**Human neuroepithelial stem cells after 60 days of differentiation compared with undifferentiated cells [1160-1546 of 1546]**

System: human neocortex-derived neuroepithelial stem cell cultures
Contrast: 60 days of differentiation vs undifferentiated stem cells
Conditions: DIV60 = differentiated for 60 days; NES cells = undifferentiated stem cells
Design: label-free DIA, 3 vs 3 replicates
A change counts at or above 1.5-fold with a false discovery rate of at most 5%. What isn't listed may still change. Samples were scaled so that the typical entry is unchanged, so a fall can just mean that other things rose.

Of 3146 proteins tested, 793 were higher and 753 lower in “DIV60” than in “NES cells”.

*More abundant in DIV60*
FLAD1: 2-fold, 3/3 agree, q=0.01; HADH: 2-fold, 3/3 agree, q=0.0009; ITGB4: 2-fold, 3/3 agree, q=0.02; FAM98B: 2-fold, 3/3 agree, q=0.003; SUCLG2: 2-fold, 3/3 agree, q=0.0008; ATP6V0D1: 2-fold, 3/3 agree, q=0.0008; LRBA: 2-fold, 3/3 agree, q=0.01; TACO1: 2-fold, 3/3 agree, q=0.01; VPS13C: 2-fold, 3/3 agree, q=0.03; CYBC1: 2-fold, 3/3 agree, q=0.04; GAB1: 2-fold, 3/3 agree, q=0.04; AP2M1: 2-fold, 3/3 agree, q=0.001.
ME2: 2-fold, 3/3 agree, q=0.0008; GET3: 2-fold, 3/3 agree, q=0.01; HNRNPF: 2-fold, 3/3 agree, q=0.003; HSPA9: 2-fold, 3/3 agree, q=0.0004; DNAJC10: 2-fold, 3/3 agree, q=0.002; HSD17B10: 2-fold, 3/3 agree, q=0.0006; SPNS1: 2-fold, 3/3 agree, q=0.02; ABCC1: 2-fold, 3/3 agree, q=0.01; SDHA: 2-fold, 3/3 agree, q=0.001; SCP2: 1.9-fold, 3/3 agree, q=0.002; CKB: 1.9-fold, 3/3 agree, q=0.006; DIP2B: 1.9-fold, 3/3 agree, q=0.008.
HEATR5A: 1.9-fold, 3/3 agree, q=0.004; FUNDC2: 1.9-fold, 3/3 agree, q=0.03; MLEC: 1.9-fold, 3/3 agree, q=0.002; DNAAF10: 1.9-fold, 3/3 agree, q=0.005; MFN1: 1.9-fold, 3/3 agree, q=0.02; AARS2: 1.9-fold, 3/3 agree, q=0.03; TSFM: 1.9-fold, 3/3 agree, q=0.004; EML2: 1.9-fold, 3/3 agree, q=0.03; WFS1: 1.9-fold, 3/3 agree, q=0.001; STING1: 1.9-fold, 3/3 agree, q=0.02; PI4K2A: 1.9-fold, 3/3 agree, q=0.005; NENF: 1.9-fold, 3/3 agree, q=0.002.
ERGIC1: 1.9-fold, 3/3 agree, q=0.0009; TFAM: 1.9-fold, 3/3 agree, q=0.002; MYCBP2: 1.9-fold, 3/3 agree, q=0.01; DLD: 1.9-fold, 3/3 agree, q=0.0006; RHOB: 1.9-fold, 3/3 agree, q=0.005; ASMTL: 1.9-fold, 3/3 agree, q=0.01; OAT: 1.9-fold, 3/3 agree, q=0.002; WDR48: 1.9-fold, 3/3 agree, q=0.01; SERINC1: 1.9-fold, 3/3 agree, q=0.05; PNPLA6: 1.9-fold, 3/3 agree, q=0.01; C1orf198: 1.9-fold, 3/3 agree, q=0.008; PRKCA: 1.9-fold, 3/3 agree, q=0.009.
SEPTIN8: 1.9-fold, 3/3 agree, q=0.001; GSTK1: 1.9-fold, 3/3 agree, q=0.002; AP2A1: 1.9-fold, 3/3 agree, q=0.003; ATP5MK: 1.9-fold, 3/3 agree, q=0.02; MRPS2: 1.9-fold, 3/3 agree, q=0.003; SRI: 1.9-fold, 3/3 agree, q=0.005; LYPLAL1: 1.9-fold, 3/3 agree, q=0.002; SRSF4: 1.9-fold, 3/3 agree, q=0.01; AIFM1: 1.9-fold, 3/3 agree, q=0.002; PDXP: 1.9-fold, 3/3 agree, q=0.003; MRPL23: 1.9-fold, 3/3 agree, q=0.02; UQCRC2: 1.9-fold, 3/3 agree, q=0.0009.
PLOD2: 1.9-fold, 3/3 agree, q=0.003; DOCK1: 1.9-fold, 3/3 agree, q=0.004; WNK1: 1.9-fold, 3/3 agree, q=0.003; PPP3CC: 1.9-fold, 3/3 agree, q=0.02; CAT: 1.9-fold, 3/3 agree, q=0.002; DHX30: 1.8-fold, 3/3 agree, q=0.01; SLC25A1: 1.8-fold, 3/3 agree, q=0.0004; PDCD6: 1.8-fold, 3/3 agree, q=0.0009; CYC1: 1.8-fold, 3/3 agree, q=0.001; PRDX6: 1.8-fold, 3/3 agree, q=0.0008; PTGES2: 1.8-fold, 3/3 agree, q=0.004; SLC25A24: 1.8-fold, 3/3 agree, q=0.001.
DNAJB6: 1.8-fold, 3/3 agree, q=0.001; NDUFV1: 1.8-fold, 3/3 agree, q=0.0006; NME3: 1.8-fold, 3/3 agree, q=0.0009; PAXX: 1.8-fold, 3/3 agree, q=0.005; HNRNPR: 1.8-fold, 3/3 agree, q=0.008; FH: 1.8-fold, 3/3 agree, q=0.02; EML3: 1.8-fold, 3/3 agree, q=0.02; STX4: 1.8-fold, 3/3 agree, q=0.003; CHMP2A: 1.8-fold, 3/3 agree, q=0.03; RALA: 1.8-fold, 3/3 agree, q=0.008; GNL1: 1.8-fold, 3/3 agree, q=0.002; ATAD3C: 1.8-fold, 3/3 agree, q=0.007.
RAB12: 1.8-fold, 3/3 agree, q=0.02; TMED1: 1.8-fold, 3/3 agree, q=0.02; DNAJA3: 1.8-fold, 3/3 agree, q=0.05; COX5A: 1.8-fold, 3/3 agree, q=0.02; ATP6V1B1: 1.8-fold, 3/3 agree, q=0.03; PANK3: 1.8-fold, 3/3 agree, q=0.02; SCD5: 1.8-fold, 3/3 agree, q=0.02; SPTAN1: 1.8-fold, 3/3 agree, q=0.007; DNPEP: 1.8-fold, 3/3 agree, q=0.02; MYO6: 1.8-fold, 3/3 agree, q=0.002; STXBP1: 1.7-fold, 3/3 agree, q=0.003; COQ9: 1.7-fold, 3/3 agree, q=0.004.
TIMM21: 1.7-fold, 3/3 agree, q=0.01; PRXL2A: 1.7-fold, 3/3 agree, q=0.002; SDHB: 1.7-fold, 3/3 agree, q=0.003; CORO2B: 1.7-fold, 3/3 agree, q=0.008; MACROH2A1: 1.7-fold, 3/3 agree, q=0.009; TUBGCP3: 1.7-fold, 3/3 agree, q=0.02; SCO2: 1.7-fold, 3/3 agree, q=0.02; RO60: 1.7-fold, 3/3 agree, q=0.02; VAC14: 1.7-fold, 3/3 agree, q=0.02; KTN1: 1.7-fold, 3/3 agree, q=0.003; TMEM43: 1.7-fold, 3/3 agree, q=0.003; PTPN23: 1.7-fold, 3/3 agree, q=0.02.
ISCA2: 1.7-fold, 3/3 agree, q=0.04; DAP3: 1.7-fold, 3/3 agree, q=0.006; GSR: 1.7-fold, 3/3 agree, q=0.005; DNAJC3: 1.7-fold, 3/3 agree, q=0.002; VPS16: 1.7-fold, 3/3 agree, q=0.002; SSB: 1.7-fold, 3/3 agree, q=0.005; GATD1: 1.7-fold, 3/3 agree, q=0.009; AHCYL1: 1.7-fold, 3/3 agree, q=0.003; NDUFB3: 1.7-fold, 3/3 agree, q=0.002; LACTB: 1.7-fold, 3/3 agree, q=0.03; RAB7A: 1.7-fold, 3/3 agree, q=0.004; VANGL2: 1.7-fold, 3/3 agree, q=0.04.
RAB30: 1.7-fold, 3/3 agree, q=0.05; VPS33A: 1.7-fold, 3/3 agree, q=0.008; SNX27: 1.7-fold, 3/3 agree, q=0.004; MRPS18A: 1.7-fold, 3/3 agree, q=0.03; RAB4A: 1.7-fold, 3/3 agree, q=0.01; DNM1: 1.7-fold, 3/3 agree, q=0.01; FBXO22: 1.7-fold, 3/3 agree, q=0.008; SH3BGRL: 1.7-fold, 3/3 agree, q=0.007; DYNC1H1: 1.7-fold, 3/3 agree, q=0.007; UFC1: 1.7-fold, 3/3 agree, q=0.005; NDUFA8: 1.7-fold, 3/3 agree, q=0.005; ABCD3: 1.7-fold, 3/3 agree, q=0.009.
PSAT1: 1.7-fold, 3/3 agree, q=0.01; NTPCR: 1.6-fold, 3/3 agree, q=0.002; PTPRS: 1.6-fold, 3/3 agree, q=0.03; KGD4: 1.6-fold, 3/3 agree, q=0.04; RRP12: 1.6-fold, 3/3 agree, q=0.05; STOML2: 1.6-fold, 3/3 agree, q=0.003; PPIL3: 1.6-fold, 3/3 agree, q=0.009; ENO2: 1.6-fold, 3/3 agree, q=0.01; EMC3: 1.6-fold, 3/3 agree, q=0.01; SERPINB6: 1.6-fold, 3/3 agree, q=0.02; CCDC51: 1.6-fold, 3/3 agree, q=0.04; WASHC4: 1.6-fold, 3/3 agree, q=0.02.
PGLS: 1.6-fold, 3/3 agree, q=0.009; GNAL: 1.6-fold, 3/3 agree, q=0.04; LIN7C: 1.6-fold, 3/3 agree, q=0.04; ARVCF: 1.6-fold, 3/3 agree, q=0.02; SSBP1: 1.6-fold, 3/3 agree, q=0.004; DDX1: 1.6-fold, 3/3 agree, q=0.01; SPART: 1.6-fold, 3/3 agree, q=0.009; TOR1AIP1: 1.6-fold, 3/3 agree, q=0.04; ANXA1: 1.6-fold, 3/3 agree, q=0.04; MRPL37: 1.6-fold, 3/3 agree, q=0.02; TM9SF3: 1.6-fold, 3/3 agree, q=0.004; MRPL27: 1.6-fold, 3/3 agree, q=0.004.
RAB4B: 1.6-fold, 3/3 agree, q=0.02; ESYT2: 1.6-fold, 3/3 agree, q=0.002; TIMM44: 1.6-fold, 3/3 agree, q=0.04; EIF4A2: 1.6-fold, 3/3 agree, q=0.002; VPS45: 1.6-fold, 3/3 agree, q=0.02; RNF7: 1.6-fold, 3/3 agree, q=0.05; NEDD1: 1.6-fold, 3/3 agree, q=0.04; NCS1: 1.6-fold, 3/3 agree, q=0.01; PDE12: 1.6-fold, 3/3 agree, q=0.003; RAB1B: 1.6-fold, 3/3 agree, q=0.04; RMDN3: 1.6-fold, 3/3 agree, q=0.03; VDAC1: 1.6-fold, 3/3 agree, q=0.02.
HSPA1B: 1.6-fold, 3/3 agree, q=0.007; HSPH1: 1.6-fold, 3/3 agree, q=0.004; KIF2A: 1.6-fold, 3/3 agree, q=0.004; CTSC: 1.6-fold, 3/3 agree, q=0.002; STON1: 1.6-fold, 3/3 agree, q=0.02; PHB2: 1.6-fold, 3/3 agree, q=0.006; RAB10: 1.6-fold, 3/3 agree, q=0.03; DIPK2A: 1.6-fold, 3/3 agree, q=0.003; VPS26C: 1.6-fold, 3/3 agree, q=0.04; CRYZ: 1.6-fold, 3/3 agree, q=0.006; ERGIC3: 1.6-fold, 3/3 agree, q=0.007; ANXA4: 1.6-fold, 3/3 agree, q=0.002.
SEC11A: 1.6-fold, 3/3 agree, q=0.04; PTPN11: 1.6-fold, 3/3 agree, q=0.04; SEC24C: 1.6-fold, 3/3 agree, q=0.02; PFN2: 1.6-fold, 3/3 agree, q=0.01; MRPL2: 1.6-fold, 3/3 agree, q=0.01; STXBP3: 1.6-fold, 3/3 agree, q=0.04; NHERF1: 1.6-fold, 3/3 agree, q=0.05; PFKM: 1.6-fold, 3/3 agree, q=0.01; AP2S1: 1.6-fold, 3/3 agree, q=0.02; ST13: 1.6-fold, 3/3 agree, q=0.002; FUBP3: 1.6-fold, 3/3 agree, q=0.008; PHB1: 1.6-fold, 3/3 agree, q=0.006.
LMAN2: 1.5-fold, 3/3 agree, q=0.003; MRPS30: 1.5-fold, 3/3 agree, q=0.01; PTCD3: 1.5-fold, 3/3 agree, q=0.03; ILVBL: 1.5-fold, 3/3 agree, q=0.01; DHX57: 1.5-fold, 3/3 agree, q=0.03; SLC25A10: 1.5-fold, 3/3 agree, q=0.02; DPYSL4: 1.5-fold, 3/3 agree, q=0.02; TM9SF4: 1.5-fold, 3/3 agree, q=0.004; DDB1: 1.5-fold, 3/3 agree, q=0.004; NIPSNAP1: 1.5-fold, 3/3 agree, q=0.007; DNM2: 1.5-fold, 3/3 agree, q=0.01; PSPC1: 1.5-fold, 3/3 agree, q=0.009.
ATP6V1A: 1.5-fold, 3/3 agree, q=0.006; NSF: 1.5-fold, 3/3 agree, q=0.02; SELENOF: 1.5-fold, 3/3 agree, q=0.02; ERP44: 1.5-fold, 3/3 agree, q=0.05; MRPS31: 1.5-fold, 3/3 agree, q=0.02; SYNJ2BP: 1.5-fold, 3/3 agree, q=0.03; VPS26B: 1.5-fold, 3/3 agree, q=0.03; FMR1: 1.5-fold, 3/3 agree, q=0.02; POFUT2: 1.5-fold, 3/3 agree, q=0.02.

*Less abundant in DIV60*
TCF25: 1.8-fold, 3/3 agree, q=0.03; NOLC1: 1.8-fold, 3/3 agree, q=0.01; DPP3: 1.8-fold, 3/3 agree, q=0.001; GALNT2: 1.8-fold, 3/3 agree, q=0.002; EIF4G1: 1.8-fold, 3/3 agree, q=0.03; SGTA: 1.8-fold, 3/3 agree, q=0.004; SLC25A6: 1.8-fold, 3/3 agree, q=0.002; BZW1: 1.8-fold, 3/3 agree, q=0.002; TIPRL: 1.8-fold, 3/3 agree, q=0.01; YWHAQ: 1.8-fold, 3/3 agree, q=0.04; NEDD4: 1.8-fold, 3/3 agree, q=0.03; MRPL1: 1.8-fold, 3/3 agree, q=0.007; RPL27: 1.8-fold, 3/3 agree, q=0.001; CACYBP: 1.8-fold, 3/3 agree, q=0.003; NXF1: 1.8-fold, 3/3 agree, q=0.008; ELAC2: 1.8-fold, 3/3 agree, q=0.02; PCBP1: 1.7-fold, 3/3 agree, q=0.003; ARF3: 1.7-fold, 3/3 agree, q=0.05; RBX1: 1.7-fold, 3/3 agree, q=0.007; SLC35B2: 1.7-fold, 3/3 agree, q=0.002; RPS16: 1.7-fold, 3/3 agree, q=0.002; PCID2: 1.7-fold, 3/3 agree, q=0.02; CWF19L1: 1.7-fold, 3/3 agree, q=0.03; PAPSS1: 1.7-fold, 3/3 agree, q=0.02; SFPQ: 1.7-fold, 3/3 agree, q=0.002; EIF6: 1.7-fold, 3/3 agree, q=0.007; RAB5C: 1.7-fold, 3/3 agree, q=0.05.
PPCS: 1.7-fold, 3/3 agree, q=0.005; GGA2: 1.7-fold, 3/3 agree, q=0.04; EEF1G: 1.7-fold, 3/3 agree, q=0.001; HEXIM1: 1.7-fold, 3/3 agree, q=0.04; TRO: 1.7-fold, 3/3 agree, q=0.02; RPL18: 1.7-fold, 3/3 agree, q=0.001; TCP1: 1.7-fold, 3/3 agree, q=0.002; RPL11: 1.7-fold, 3/3 agree, q=0.002; CPNE1: 1.7-fold, 3/3 agree, q=0.004; RPL31: 1.7-fold, 3/3 agree, q=0.02; INPPL1: 1.7-fold, 3/3 agree, q=0.01; SRSF10: 1.7-fold, 3/3 agree, q=0.02; APEX1: 1.7-fold, 3/3 agree, q=0.002; ELP2: 1.7-fold, 3/3 agree, q=0.03; SHPK: 1.7-fold, 3/3 agree, q=0.05; NAPA: 1.7-fold, 3/3 agree, q=0.01; PLP2: 1.7-fold, 3/3 agree, q=0.01; RPS18: 1.7-fold, 3/3 agree, q=0.005; CCT5: 1.7-fold, 3/3 agree, q=0.003; UBE2N: 1.7-fold, 3/3 agree, q=0.002; PYCR2: 1.7-fold, 3/3 agree, q=0.02; RPS6: 1.7-fold, 3/3 agree, q=0.01; MVP: 1.7-fold, 3/3 agree, q=0.001; LARP1: 1.7-fold, 3/3 agree, q=0.01; KPNB1: 1.7-fold, 3/3 agree, q=0.004; RPL13: 1.7-fold, 3/3 agree, q=0.004; DNM1L: 1.7-fold, 3/3 agree, q=0.01.
EXOSC4: 1.7-fold, 3/3 agree, q=0.04; RPS12: 1.7-fold, 3/3 agree, q=0.004; MTA2: 1.7-fold, 3/3 agree, q=0.03; RPL10A: 1.7-fold, 3/3 agree, q=0.004; BBS1: 1.7-fold, 3/3 agree, q=0.02; PHF5A: 1.7-fold, 3/3 agree, q=0.002; HNRNPCL2: 1.7-fold, 3/3 agree, q=0.008; OLA1: 1.7-fold, 3/3 agree, q=0.01; RPL24: 1.7-fold, 3/3 agree, q=0.002; EIF2B2: 1.7-fold, 3/3 agree, q=0.03; CCT7: 1.7-fold, 3/3 agree, q=0.003; ACIN1: 1.7-fold, 3/3 agree, q=0.01; RPL3: 1.7-fold, 3/3 agree, q=0.001; PAK2: 1.7-fold, 3/3 agree, q=0.008; TBCB: 1.7-fold, 3/3 agree, q=0.01; LRATD2: 1.7-fold, 3/3 agree, q=0.006; NUP210: 1.7-fold, 3/3 agree, q=0.003; BAZ1B: 1.7-fold, 3/3 agree, q=0.01; PAIP1: 1.7-fold, 3/3 agree, q=0.007; RBBP4: 1.6-fold, 3/3 agree, q=0.002; RPL19: 1.6-fold, 3/3 agree, q=0.009; SLC12A2: 1.6-fold, 3/3 agree, q=0.004; ACSL3: 1.6-fold, 3/3 agree, q=0.006; PGM3: 1.6-fold, 3/3 agree, q=0.01; TNC: 1.6-fold, 3/3 agree, q=0.04; SPG11: 1.6-fold, 3/3 agree, q=0.03; NIBAN2: 1.6-fold, 3/3 agree, q=0.01.
PHF6: 1.6-fold, 3/3 agree, q=0.02; RBM8A: 1.6-fold, 3/3 agree, q=0.007; PDCD6IP: 1.6-fold, 3/3 agree, q=0.002; RPL30: 1.6-fold, 3/3 agree, q=0.01; ELP1: 1.6-fold, 3/3 agree, q=0.04; ANXA2: 1.6-fold, 3/3 agree, q=0.01; ILKAP: 1.6-fold, 3/3 agree, q=0.007; RPLP0: 1.6-fold, 3/3 agree, q=0.001; U2SURP: 1.6-fold, 3/3 agree, q=0.02; ERO1A: 1.6-fold, 3/3 agree, q=0.003; GNPDA1: 1.6-fold, 3/3 agree, q=0.03; EIF3M: 1.6-fold, 3/3 agree, q=0.05; RAB3GAP2: 1.6-fold, 3/3 agree, q=0.008; ADSS2: 1.6-fold, 3/3 agree, q=0.03; NCOA5: 1.6-fold, 3/3 agree, q=0.03; MPDU1: 1.6-fold, 3/3 agree, q=0.04; CAPNS1: 1.6-fold, 3/3 agree, q=0.007; KHDRBS1: 1.6-fold, 3/3 agree, q=0.03; RPS9: 1.6-fold, 3/3 agree, q=0.03; EIF5B: 1.6-fold, 3/3 agree, q=0.008; RPL18A: 1.6-fold, 3/3 agree, q=0.003; TRAPPC3: 1.6-fold, 3/3 agree, q=0.01; SCYL1: 1.6-fold, 3/3 agree, q=0.03; MCTS1: 1.6-fold, 3/3 agree, q=0.008; UBE2M: 1.6-fold, 3/3 agree, q=0.002; LCP1: 1.6-fold, 3/3 agree, q=0.05; FSCN1: 1.6-fold, 3/3 agree, q=0.01.
PPP5C: 1.6-fold, 3/3 agree, q=0.006; DFFA: 1.6-fold, 3/3 agree, q=0.02; CSK: 1.6-fold, 3/3 agree, q=0.02; RPS3A: 1.6-fold, 3/3 agree, q=0.007; RPL27A: 1.6-fold, 3/3 agree, q=0.003; RPL35A: 1.6-fold, 3/3 agree, q=0.005; COPS6: 1.6-fold, 3/3 agree, q=0.01; CHD4: 1.6-fold, 3/3 agree, q=0.008; SNX6: 1.6-fold, 3/3 agree, q=0.02; EIF3K: 1.6-fold, 3/3 agree, q=0.003; RCC1: 1.6-fold, 3/3 agree, q=0.007; TPR: 1.6-fold, 3/3 agree, q=0.008; RDX: 1.6-fold, 3/3 agree, q=0.01; ASPSCR1: 1.6-fold, 3/3 agree, q=0.04; DNAJC7: 1.6-fold, 3/3 agree, q=0.003; ARPC4: 1.6-fold, 3/3 agree, q=0.01; UBE2V2: 1.6-fold, 3/3 agree, q=0.01; YWHAB: 1.6-fold, 3/3 agree, q=0.05; STIP1: 1.6-fold, 3/3 agree, q=0.002; SNW1: 1.6-fold, 3/3 agree, q=0.04; CSE1L: 1.6-fold, 3/3 agree, q=0.02; CUL4A: 1.6-fold, 3/3 agree, q=0.02; HINT1: 1.6-fold, 3/3 agree, q=0.03; CAPN2: 1.6-fold, 3/3 agree, q=0.005; EIF3B: 1.6-fold, 3/3 agree, q=0.05; HNRNPC: 1.6-fold, 3/3 agree, q=0.008; RPL8: 1.6-fold, 3/3 agree, q=0.007.
EIF3F: 1.6-fold, 3/3 agree, q=0.02; RPS2: 1.6-fold, 3/3 agree, q=0.008; RPL13A: 1.6-fold, 3/3 agree, q=0.002; ACP1: 1.6-fold, 3/3 agree, q=0.003; MSH6: 1.5-fold, 3/3 agree, q=0.02; CCT2: 1.5-fold, 3/3 agree, q=0.01; LDHB: 1.5-fold, 3/3 agree, q=0.01; TNPO1: 1.5-fold, 3/3 agree, q=0.01; PGK1: 1.5-fold, 3/3 agree, q=0.009; EIF3D: 1.5-fold, 3/3 agree, q=0.01; TPI1: 1.5-fold, 3/3 agree, q=0.02; L3HYPDH: 1.5-fold, 3/3 agree, q=0.02; MTR: 1.5-fold, 3/3 agree, q=0.03; MRI1: 1.5-fold, 3/3 agree, q=0.01; RBM12: 1.5-fold, 3/3 agree, q=0.01; RPL7: 1.5-fold, 3/3 agree, q=0.003; SEPTIN9: 1.5-fold, 3/3 agree, q=0.006; MAPK3: 1.5-fold, 3/3 agree, q=0.007; PRPF3: 1.5-fold, 3/3 agree, q=0.02; SEPTIN11: 1.5-fold, 3/3 agree, q=0.04; EML1: 1.5-fold, 3/3 agree, q=0.006; BPNT1: 1.5-fold, 3/3 agree, q=0.01; PPP4C: 1.5-fold, 3/3 agree, q=0.01; PDXK: 1.5-fold, 3/3 agree, q=0.04; ABCF1: 1.5-fold, 3/3 agree, q=0.02; FXR2: 1.5-fold, 3/3 agree, q=0.02; SRPRB: 1.5-fold, 3/3 agree, q=0.02.
PRMT8: 1.5-fold, 3/3 agree, q=0.004; CCT8: 1.5-fold, 3/3 agree, q=0.01; RNH1: 1.5-fold, 3/3 agree, q=0.004; NME1: 1.5-fold, 3/3 agree, q=0.04; CDC16: 1.5-fold, 3/3 agree, q=0.03; CARS1: 1.5-fold, 3/3 agree, q=0.01; RPL7A: 1.5-fold, 3/3 agree, q=0.004; CYB5A: 1.5-fold, 3/3 agree, q=0.009; SF3A1: 1.5-fold, 3/3 agree, q=0.02; CDC73: 1.5-fold, 3/3 agree, q=0.02; RPL9: 1.5-fold, 3/3 agree, q=0.01; XRCC6: 1.5-fold, 3/3 agree, q=0.003.